Streptomyces coelicolor SCO0242, VOC domain-containing protein

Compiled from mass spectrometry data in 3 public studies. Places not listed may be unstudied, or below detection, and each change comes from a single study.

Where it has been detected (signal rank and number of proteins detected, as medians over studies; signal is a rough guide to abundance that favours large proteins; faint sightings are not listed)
- cultured cells	no. 800 of 1900 (2 studies, 690 to 920)

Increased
- Streptomyces coelicolor colonies grown on SFM agar; strain 2H1A vs wild type: 2.5× (n=3)
- Streptomyces coelicolor colonies grown on SFM agar; strain 2H1I vs wild type: 6.1× (n=3)